# CHMP5 Uncharacterized protein, Gallus gallus

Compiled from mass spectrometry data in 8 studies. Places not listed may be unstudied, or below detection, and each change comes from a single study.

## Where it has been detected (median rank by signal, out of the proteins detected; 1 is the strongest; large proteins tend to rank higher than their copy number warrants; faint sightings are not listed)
midbrain; no. 1300 of 5800 (1 study)
chondrogenic micromass culture; no. 1600 of 5900 (1 study)
brain; no. 1700 of 6300 (1 study)
liver; no. 2100 of 5300 (1 study)
DT40 cells; no. 2400 of 6100 (1 study)
embryonic fibroblasts; no. 1600 of 2300 (1 study)

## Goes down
chondrogenic micromass cultures from chicken embryonic limb bud chondroprogenitor cells | day 15 vs day 1 of chondrogenic culture | quantified only in Day 1 (n=3)
chondrogenic micromass cultures from chicken embryonic limb bud chondroprogenitor cells | day 6 vs day 1 of chondrogenic culture | quantified only in Day 1 (n=3)

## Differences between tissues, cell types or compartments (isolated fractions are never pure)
Gallus gallus embryo cells | migrasomes (trypsin) vs cell body | 1.4× lower (n=2)

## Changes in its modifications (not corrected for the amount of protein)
T23 phosphorylation (E1BSI4): chicken embryos (blastoderm) | 4 h incubation at 37.8 °C vs diapause | 1.8× lower (n=3)